## Proteome of uninfected piglet jejunum [1-328 of 1314]

Whole jejunum was taken from young piglets that were neither given monolaurin nor infected with porcine epidemic diarrhea virus. These animals are the baseline in a study of the virus and the feed additive. Proteins were identified and quantified by label-free mass spectrometry.

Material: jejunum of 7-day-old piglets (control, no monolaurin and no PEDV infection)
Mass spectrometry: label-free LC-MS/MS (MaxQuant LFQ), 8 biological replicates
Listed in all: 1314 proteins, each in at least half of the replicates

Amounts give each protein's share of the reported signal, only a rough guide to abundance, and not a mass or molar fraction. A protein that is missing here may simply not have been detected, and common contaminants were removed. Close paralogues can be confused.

symbol,description,abundance (%),seen in
ACTB,"Actin, cytoplasmic 1",9.4,8/8
ALB,Albumin,3.4,8/8
ACTA1,"Actin, alpha skeletal muscle",2.8,8/8
MYH11,Myosin-11,2.8,8/8
HBB,Hemoglobin subunit beta,2.2,8/8
HBA,Hemoglobin subunit alpha,1.7,8/8
FABP1,"Fatty acid-binding protein, liver",1.5,8/8
FLNA,Filamin A,1.3,8/8
TUBA1B,Tubulin alpha-1B chain,1.2,8/8
EEF1A1,Eukaryotic translation elongation factor 1 alpha 1,1.2,8/8
S100G,Protein S100-G,1.2,8/8
HSPA8,Heat shock protein family A (Hsp70) member 8,1,8/8
CKB,Creatine kinase B-type,0.93,8/8
KRT8,"Keratin, type II cytoskeletal 8",0.88,8/8
HSP90B1,Endoplasmin,0.87,8/8
GAPDH,Glyceraldehyde-3-phosphate dehydrogenase,0.86,8/8
HSP90AB1,Heat shock protein 90 alpha family class B member 1,0.84,8/8
PFN1,Profilin,0.83,8/8
ENO1,Enolase,0.8,8/8
CFL1,Cofilin-1,0.77,8/8
YWHAZ,Tyrosine 3-monooxygenase/tryptophan 5-monooxygenase activation protein zeta,0.72,8/8
MTTP,Microsomal triglyceride transfer protein large subunit,0.72,8/8
P4HB,Protein disulfide-isomerase,0.72,8/8
OAT,Ornithine aminotransferase,0.7,8/8
TUBB4B,Tubulin beta chain,0.69,8/8
LDHA,L-lactate dehydrogenase A chain,0.68,8/8
TPM1,Tropomyosin alpha-4 chain,0.64,8/8
PPIA,Peptidyl-prolyl cis-trans isomerase A,0.63,8/8
EEF2PE=1SV=1,Elongation factor 2,0.63,8/8
CLTC,Clathrin heavy chain,0.62,8/8
HSPA5,Endoplasmic reticulum chaperone BIP,0.61,8/8
ATP5F1B,ATP synthase subunit beta,0.6,8/8
YWHAE,14-3-3 protein epsilon,0.6,8/8
HSP90AA1,Heat shock protein HSP 90-alpha,0.58,8/8
VIL1,Villin-1,0.55,8/8
PDIA3,Protein disulfide-isomerase,0.54,8/8
MDH2,"Malate dehydrogenase, mitochondrial",0.53,8/8
VIM,Vimentin,0.51,8/8
ALDOB,Fructose-bisphosphate aldolase,0.5,8/8
APOA1,Apolipoprotein A-I,0.48,8/8
GSTP1,Glutathione S-transferase P,0.47,8/8
HSPD1PE=1SV=3,"60 kDa heat shock protein, mitochondrial",0.47,8/8
CNDP2,Cytosolic non-specific dipeptidase,0.46,8/8
ACTN4,F-actin cross-linking protein,0.4,8/8
ATP5F1A,"ATP synthase F(1) complex subunit alpha, mitochondrial",0.4,8/8
TUBB,Tubulin beta chain,0.39,8/8
VCL,Vinculin,0.39,8/8
PRDX1,Peroxiredoxin-1,0.38,8/8
MYL9,Myosin regulatory light polypeptide 9,0.38,8/8
CALR,Calreticulin,0.37,8/8
ANXA5,Annexin,0.37,8/8
TPM2,Tropomyosin 2,0.36,8/8
PGK1,Phosphoglycerate kinase 1,0.34,8/8
PGAM1,Phosphoglycerate mutase,0.34,8/8
ANPEP,Aminopeptidase N,0.33,8/8
ALDH9A1,4-trimethylaminobutyraldehyde dehydrogenase,0.33,8/8
ALDOA,Fructose-bisphosphate aldolase,0.32,8/8
TPI1,Triosephosphate isomerase,0.32,8/8
VCP,Transitional endoplasmic reticulum ATPase,0.32,8/8
ALDH1A1,Aldehyde dehydrogenase 1A1,0.31,8/8
ANXA2,Annexin A2,0.31,8/8
TLN1,Talin-1,0.31,8/8
HNRNPA2B1,Heterogeneous nuclear ribonucleoproteins A2/B1,0.3,8/8
GDI2,Rab GDP dissociation inhibitor beta,0.28,8/8
ACO2,"Aconitate hydratase, mitochondrial",0.28,8/8
LCP1,Lymphocyte cytosolic protein 1,0.27,8/8
YWHAQ,Tyrosine 3-monooxygenase/tryptophan 5-monooxygenase activation protein theta,0.27,8/8
PDIA4,Protein disulfide-isomerase,0.27,8/8
MYL6,Myosin light polypeptide 6,0.27,8/8
HNRNPK,Heterogeneous nuclear ribonucleoprotein K,0.26,8/8
ATP1A1,Sodium/potassium-transporting ATPase subunit alpha-1,0.25,8/8
FABP2,"Fatty acid-binding protein, intestinal",0.25,8/8
APOA4,Apolipoprotein A-IV,0.25,8/8
ANXA4,Annexin A4,0.25,8/8
tkt,Transketolase,0.24,8/8
KRT20,"Keratin, type I cytoskeletal 20",0.24,8/8
EZR,Ezrin,0.24,8/8
CNN1,Calponin-1,0.24,8/8
LGALS2,Galectin,0.23,8/8
TKFC,Triokinase/FMN cyclase,0.23,8/8
GPI,Glucose-6-phosphate isomerase,0.21,8/8
YWHAB,Tyrosine 3-monooxygenase/tryptophan 5-monooxygenase activation protein beta,0.21,8/8
CALM2,Calmodulin 1,0.21,8/8
pdi-p5,Protein disulfide-isomerase A6,0.2,8/8
TAGLN2,Transgelin,0.2,8/8
IDH1,Isocitrate dehydrogenase [NADP],0.19,8/8
C3,Complement C3,0.19,8/8
EIF4A1,RNA helicase,0.19,8/8
ACTN1,F-actin cross-linking protein,0.19,8/8
CAP1,Adenylyl cyclase-associated protein,0.19,8/8
IDH2,"Isocitrate dehydrogenase [NADP], mitochondrial",0.19,8/8
CSRP1,Cysteine and glycine-rich protein 1,0.18,8/8
AKR1A1,Aldo-keto reductase family 1 member A1,0.18,8/8
LOC100625897,Lactase/phlorizin hydrolase,0.18,8/8
SOD1,Superoxide dismutase [Cu-Zn],0.18,8/8
AHSG,Alpha-2-HS-glycoprotein,0.18,8/8
PSME1,Proteasome activator complex subunit 1,0.17,8/8
LDHB,L-lactate dehydrogenase B chain,0.17,8/8
UBA1PE=1SV=2,Ubiquitin-like modifier-activating enzyme 1,0.17,8/8
MYLK,"Myosin light chain kinase, smooth muscle",0.17,8/8
ARF4,ADP-ribosylation factor,0.17,8/8
PGD,"6-phosphogluconate dehydrogenase, decarboxylating",0.17,8/8
SPTAN1,"Spectrin alpha, non-erythrocytic 1",0.16,8/8
HADHA,"Trifunctional enzyme subunit alpha, mitochondrial",0.16,8/8
HNRNPU,Heteroous nuclear ribonucleoprotein U,0.16,8/8
STAT1,Signal transducer and activator of transcription 1,0.16,8/8
DYNC1H1,Cytoplasmic dynein 1 heavy chain 1,0.16,8/8
ANXA1,Annexin A1,0.16,8/8
PSME2,Proteasome activator complex subunit 2,0.16,8/8
RPL3,Large ribosomal subunit protein uL3,0.16,8/8
ANXA6,Annexin,0.16,8/8
HSPA1B/HSPA1A,Heat shock 70 kDa protein 1B,0.16,8/8
SPTBN1,Spectrin beta chain,0.15,8/8
CKMT1,"Creatine kinase U-type, mitochondrial",0.15,8/8
FASN,Fatty acid synthase,0.15,8/8
RAB1A,Ras-related protein Rab-1A,0.15,8/8
A0A287AE24,Ig-like domain-containing protein,0.15,8/8
ORM1,Alpha-1-acid glycoprotein,0.15,8/8
PPIB,Peptidyl-prolyl cis-trans isomerase,0.15,8/8
CCT2,T-complex protein 1 subunit beta,0.15,8/8
RPLP0,Large ribosomal subunit protein uL10,0.15,8/8
GFPT1,Glutamine--fructose-6-phosphate aminotransferase [isomerizing] 1,0.15,8/8
HSPB1,Heat shock protein beta-1,0.15,8/8
LTA4H,Leukotriene A(4) hydrolase,0.15,8/8
TF,Serotransferrin,0.14,8/8
NCL,Nucleolin,0.14,8/8
HNRNPA1,Heterogeneous nuclear ribonucleoprotein A1,0.14,8/8
ARHGDIA,Rho GDP-dissociation inhibitor 1,0.14,8/8
LOC100158003,Tubulin alpha chain,0.14,8/8
DPYSL2,Dihydropyrimidinase-related protein 2,0.14,8/8
HYOU1,Hypoxia up-regulated protein 1,0.14,8/8
PCK2,"Phosphoenolpyruvate carboxykinase [GTP], mitochondrial",0.14,8/8
RPS3,Small ribosomal subunit protein uS3,0.13,8/8
LAP3,Cytosol aminopeptidase,0.13,8/8
A0A287ATT2,Ig-like domain-containing protein,0.13,8/8
LGALS1,Galectin-1,0.13,8/8
HSPA9,"Stress-70 protein, mitochondrial",0.13,8/8
CANX,Calnexin,0.13,8/8
HMGB1,High mobility group protein B1,0.13,8/8
RPS5,Small ribosomal subunit protein uS7,0.13,8/8
PLIN3,Perilipin-3,0.13,8/8
GLUD1,Glutamate dehydrogenase,0.12,8/8
SERPINB1,Leukocyte elastase inhibitor,0.12,8/8
CYCS,Cytochrome c,0.12,8/8
WDR1,WD repeat-containing protein 1,0.12,8/8
DHRS11,Dehydrogenase/reductase SDR family member 11,0.12,8/8
RACK1,Small ribosomal subunit protein RACK1,0.12,8/8
LOC780435PE=3SV=1,Glutathione S-transferase,0.12,8/8
CES1,Carboxylic ester hydrolase,0.12,8/8
RBP2,Retinol-binding protein 2,0.12,8/8
PFKP,ATP-dependent 6-phosphofructokinase,0.12,8/8
RPS7,40S ribosomal protein S7,0.12,8/8
ACTR3,Actin related protein 3,0.12,8/8
RAN,GTP-binding nuclear protein Ran,0.11,8/8
COMT,Catechol O-methyltransferase,0.11,8/8
EHD2,EH domain containing 2,0.11,8/8
PRDX2,Peroxiredoxin-2,0.11,8/8
XPNPEP1,Xaa-Pro aminopeptidase 1,0.11,8/8
CAT,Catalase,0.11,8/8
RPN1,Dolichyl-diphosphooligosaccharide--protein glycosyltransferase subunit 1,0.11,8/8
HNRNPD,Heteroous nuclear ribonucleoprotein D,0.11,8/8
NPM1,Nucleophosmin,0.11,8/8
MDH1,"Malate dehydrogenase, cytoplasmic",0.11,8/8
RRBP1,Ribosome-binding protein 1,0.11,8/8
ARF1,ADP-ribosylation factor,0.11,8/8
TXN,Thioredoxin,0.11,8/8
FBP1,"Fructose-1,6-bisphosphatase 1",0.11,8/8
SET,SET nuclear proto-onco,0.11,8/8
PPP2R1A,Serine/threonine-protein phosphatase 2A 65 kDa regulatory subunit A alpha isoform,0.11,8/8
ALDH2,"Aldehyde dehydrogenase, mitochondrial",0.1,8/8
COPG1,Coatomer subunit gamma,0.1,8/8
CCT6A,Chaperonin containing TCP1 subunit 6A,0.1,8/8
RPS8,40S ribosomal protein S8,0.1,8/8
UGT1A6,UDP-glucuronosyltransferase,0.1,8/8
COPA,Coatomer subunit alpha,0.1,8/8
SLC25A6,ADP/ATP translocase 3,0.1,8/8
OAS1,2'-5'-oligoadenylate synthase 1,0.099,8/8
SUCLG2,"Succinate--CoA ligase [GDP-forming] subunit beta, mitochondrial",0.099,8/8
PYGM,"Alpha-1,4 glucan phosphorylase",0.099,8/8
ACSL3,long-chain-fatty-acid--CoA ligase,0.098,8/8
GNB1,G protein subunit beta 1,0.098,8/8
COPB1,Coatomer subunit beta,0.098,8/8
RPS4X,40S ribosomal protein S4,0.097,8/8
HSPE1,"10 kDa heat shock protein, mitochondrial",0.097,8/8
CCT3,T-complex protein 1 subunit gamma,0.097,8/8
GANAB,Neutral alpha-glucosidase AB,0.096,8/8
EIF5A,Translation initiation factor 5A C-terminal domain-containing protein,0.096,8/8
ATOX1,Copper transport protein ATOX1,0.095,8/8
GOT2,"Aspartate aminotransferase, mitochondrial",0.094,8/8
RPL8,Large ribosomal subunit protein uL2,0.094,8/8
P01846,Ig lambda chain C region,0.093,8/8
CDC42,Cell division control protein 42 homolog,0.093,8/8
CS,"Citrate synthase, mitochondrial",0.092,8/8
RPL12,Large ribosomal subunit protein uL11,0.092,8/8
MYO1A,Unconventional myosin-Ia,0.091,8/8
RPN2,Dolichyl-diphosphooligosaccharide--protein glycosyltransferase subunit 2,0.089,8/8
CCT8,T-complex protein 1 subunit theta,0.088,8/8
ATP2A2,Sarcoplasmic/endoplasmic reticulum calcium ATPase 2,0.088,8/8
HSPA4,Heat shock 70 kDa protein 4,0.088,8/8
PSMA4,Proteasome subunit alpha type,0.087,8/8
RPL18,Large ribosomal subunit protein eL18,0.087,8/8
HADH,"Hydroxyacyl-coenzyme A dehydrogenase, mitochondrial",0.087,8/8
HNRNPA3,Heterogeneous nuclear ribonucleoprotein A3,0.086,8/8
RPS2,Small ribosomal subunit protein uS5,0.085,8/8
DDX39B,Spliceosome RNA helicase DDX39B,0.085,8/8
YWHAG,Tyrosine 3-monooxygenase/tryptophan 5-monooxygenase activation protein gamma,0.084,8/8
RAB11A,Ras-related protein Rab-11A,0.084,8/8
RPLP2,Large ribosomal subunit protein P2,0.084,8/8
ECHS1,"Enoyl-CoA hydratase, mitochondrial",0.082,8/8
PGM1,Phosphoglucomutase-1,0.082,8/8
YWHAH,Tyrosine 3-monooxygenase/tryptophan 5-monooxygenase activation protein eta,0.082,8/8
ETFA,Electron transfer flavoprotein subunit alpha,0.081,8/8
EEF1G,Elongation factor 1-gamma,0.081,8/8
SYNCRIP,Synaptotagmin binding cytoplasmic RNA interacting protein,0.081,8/8
UBA52/UBC,Ubiquitin-ribosomal protein eL40 fusion protein,0.08,8/8
PABPC1,Polyadenylate-binding protein,0.08,8/8
CAPZB,F-actin-capping protein subunit beta,0.08,8/8
EPHX1,Epoxide hydrolase 1,0.08,8/8
RPS12,Small ribosomal subunit protein eS12,0.079,8/8
ENPEP,Glutamyl aminopeptidase,0.079,8/8
FH,"Fumarate hydratase, mitochondrial",0.078,8/8
PPP1CB,Serine/threonine-protein phosphatase PP1-beta catalytic subunit,0.078,8/8
ST13,ST13 Hsp70 interacting protein,0.078,8/8
FLNB,Filamin B,0.077,8/8
CASP3,Caspase-3,0.077,8/8
PARK7,Parkinson disease protein 7 homolog,0.076,8/8
SERPINB6,Serpin B6,0.076,8/8
ERAP1,Aminopeptidase,0.076,8/8
CYB5A,Cytochrome b5,0.075,8/8
GSDMB,Gasdermin B,0.074,8/8
RPS13,Small ribosomal subunit protein uS15,0.073,8/8
SFPQ,Splicing factor proline and glutamine rich,0.072,8/8
NME2,Nucleoside diphosphate kinase B,0.072,8/8
AP1B1,AP complex subunit beta,0.072,8/8
RPL22,Large ribosomal subunit protein eL22,0.071,8/8
SLC27A4,long-chain-fatty-acid--CoA ligase,0.071,8/8
CCT7,T-complex protein 1 subunit eta,0.071,8/8
RPL7,Large ribosomal subunit protein uL30,0.07,8/8
RPL5,Large ribosomal subunit protein uL18,0.07,8/8
MSN,Moesin,0.07,8/8
TCP1,T-complex protein 1 subunit alpha,0.07,8/8
GLRX,Glutaredoxin-1,0.069,8/8
PTBP1,Polypyrimidine tract-binding protein 1,0.069,8/8
MVP,Major vault protein,0.069,8/8
GSN,Gelsolin,0.069,8/8
RPSA,Small ribosomal subunit protein uS2,0.069,8/8
RNH1,Ribonuclease inhibitor,0.069,8/8
CKM,Creatine kinase M-type,0.068,8/8
ARCN1,Coatomer subunit delta,0.068,8/8
RPL10A,Large ribosomal subunit protein uL1,0.068,8/8
PPA1,inorganic diphosphatase,0.067,8/8
KPNB1,Importin subunit beta-1,0.067,8/8
CCT5,T-complex protein 1 subunit epsilon,0.066,8/8
DPYSL3,Dihydropyrimidinase like 3,0.066,8/8
LGALS4,Galectin-4,0.065,8/8
COPB2,Coatomer subunit beta',0.065,8/8
SCIN,Scinderin,0.065,8/8
RPL7A,60S ribosomal protein L7a,0.065,8/8
FHL1,Four and a half LIM domains protein 1,0.065,8/8
RPL4,Large ribosomal subunit protein uL4,0.065,8/8
PRDX4,thioredoxin-dependent peroxiredoxin,0.065,8/8
UGDH,UDP-glucose 6-dehydrogenase,0.065,8/8
RPL30,Large ribosomal subunit protein eL30,0.065,8/8
GALE,UDP-glucose 4-epimerase,0.065,8/8
TXNDC5,Thioredoxin domain-containing protein 5,0.064,8/8
ACTR2PE=1SV=1,Actin-related protein 2,0.064,8/8
AHCY,Adenosylhomocysteinase,0.064,8/8
CMPK1,UMP-CMP kinase,0.063,8/8
GSTO1,Glutathione S-transferase omega-1,0.063,8/8
PGM5,Phosphoglucomutase 5,0.062,8/8
A0A287B9X9,Ig-like domain-containing protein,0.061,8/8
RPL6,Large ribosomal subunit protein eL6,0.061,8/8
RPL23,Large ribosomal subunit protein uL14,0.061,8/8
MT-CO2,Cytochrome c oxidase subunit 2,0.061,8/8
GSTA1,Glutathione S-transferase,0.061,7/8
DHX9,ATP-dependent RNA helicase A,0.061,8/8
ISG15,Ubiquitin-like protein ISG15,0.061,8/8
ACO1,Cytoplasmic aconitate hydratase,0.06,8/8
ANP32B,Acidic leucine-rich nuclear phosphoprotein 32 family member,0.06,8/8
RPS15A,Small ribosomal subunit protein uS8,0.059,8/8
RAB6A,Ras-related protein Rab-6B,0.059,8/8
TUFM,Elongation factor Tu,0.059,8/8
CAPZA1,F-actin-capping protein subunit alpha-1,0.059,8/8
RHOA,Ras homolog family member A,0.059,8/8
PEPD,Xaa-Pro dipeptidase,0.058,8/8
CAND1,Cullin associated and neddylation dissociated 1,0.058,8/8
PODN,Sterol carrier protein 2,0.058,8/8
DDX17,RNA helicase,0.058,8/8
RAB7A,Ras-related protein Rab-7a,0.057,8/8
CDH17,Cadherin-17,0.057,8/8
RPS6,40S ribosomal protein S6,0.056,8/8
VPS35,Vacuolar protein sorting-associated protein 35,0.056,8/8
PSMA7,Proteasome subunit alpha type,0.055,8/8
HNRNPM,Heteroous nuclear ribonucleoprotein M,0.054,8/8
AOC1,Diamine oxidase [copper-containing],0.054,8/8
PGM2,Phosphoglucomutase 2,0.054,8/8
CASP1,Caspase-1,0.053,8/8
RAB2A,"RAB2A, member RAS onco family",0.053,8/8
ALDH18A1,Delta-1-pyrroline-5-carboxylate synthase,0.053,8/8
TACSTD1,Epithelial cell adhesion molecule,0.053,8/8
EEF1B,Elongation factor 1-beta,0.052,8/8
HNRNPH1,Heteroous nuclear ribonucleoprotein H1,0.052,8/8
FABP5,Epidermal fatty acid-binding protein,0.052,8/8
RPL27,Large ribosomal subunit protein eL27,0.052,8/8
ATP5F1C,ATP synthase subunit gamma,0.052,8/8
SOD2,Superoxide dismutase,0.052,8/8
ARPC2,Arp2/3 complex 34 kDa subunit,0.051,8/8
DBI,Acyl-CoA-binding protein,0.051,6/8
HNRNPH2,Heterogeneous nuclear ribonucleoprotein H2,0.051,8/8
ASC,Apoptosis-associated speck-like protein containing a CARD,0.051,8/8
PSMA5,Proteasome subunit alpha type,0.051,8/8
IPO5,Importin-5,0.05,8/8
TALDO1,Transaldolase,0.05,8/8
GOT1,"Aspartate aminotransferase, cytoplasmic",0.05,8/8
SI,Sucrase-isomaltase,0.05,8/8
RSU1,Ras suppressor protein 1,0.05,8/8
PTGES3,Prostaglandin E synthase 3,0.05,8/8
RPS9,Small ribosomal subunit protein uS4,0.05,8/8
SERPINH1,Serpin H1,0.05,8/8
RPL13,60S ribosomal protein L13,0.05,8/8
BDH2,Dehydrogenase/reductase SDR family member 6,0.049,8/8
ANXA13,Annexin,0.049,8/8
ALDH3A2,Aldehyde dehydrogenase family 3 member A2,0.049,8/8
RPS26,Small ribosomal subunit protein eS26,0.049,8/8
PSMA6,Proteasome subunit alpha type,0.049,8/8
DLST,"Dihydrolipoyllysine-residue succinyltransferase component of 2-oxoglutarate dehydrogenase complex, mitochondrial",0.049,8/8
RPL9,Large ribosomal subunit protein uL6,0.049,8/8
PA2G4,Proliferation-associated 2G4,0.047,8/8

Absorptive enterocyte proteins rank high, including fatty-acid-binding protein FABP1, the calcium-binding protein S100G, the lipoprotein-assembly factor MTTP, villin and aldolase B. Smooth muscle myosin MYH11 and muscle actin reflect the gut wall. Abundant albumin and haemoglobin show that the tissue carries blood.